# Mus musculus Q0VG49 (Uncharacterized protein C15orf61 homolog)

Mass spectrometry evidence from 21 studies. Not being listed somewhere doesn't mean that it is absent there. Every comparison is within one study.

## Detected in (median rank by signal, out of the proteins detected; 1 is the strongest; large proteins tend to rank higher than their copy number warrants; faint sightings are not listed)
left ventricle — no. 2600 of 5000 (2 studies, 2300 to 2800)
cardiomyocytes — no. 2800 of 5800 (2 studies, 2000 to 3600)
brown adipose tissue — no. 3200 of 6100 (3 studies, 2400 to 3900)
heart — no. 3200 of 5400 (4 studies, 2500 to 4100)
kidney — no. 3400 of 6000 (3 studies, 550 to 5500)
kidney tubules — no. 3700 of 6100 (2 studies, 2900 to 4500)
subcutaneous adipose tissue — no. 5000 of 8700 (1 study)
visceral adipose tissue — no. 5900 of 8700 (1 study)

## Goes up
Myc knockout vs control — splenic follicular B cells from mice, sorted and activated in culture with anti-IgM and IL-4 for 24 h — 3.5-fold (n=3)
CD3/CD28 activation for 48 h vs non-stimulated, empty vector — primary CD4+ T cells from mice transduced with an empty vector — 2.2-fold (n=4)
4 weeks vs 1 week of age — kidney of C57BL/6J mice — quantified only in 4 weeks (n=10)
IMT vs vehicle, both on a high-fat diet — liver tissue of adult male C57BL/6N mice on a high-fat diet — 2.5-fold (n=3)
cold (5 °C) vs thermoneutral (30 °C), 3 weeks — subcutaneous white adipose tissue of male C57BL/6J mice — 5.2-fold (n=5)

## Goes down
CD3/CD28 stimulation for 48 h vs not stimulated, Foxk1 knockout — CD8+ T cells from wild-type mice — 1.9-fold (n=4)
Pkp2 conditional knockout vs control — right ventricle of mice — 1.4-fold (n=5)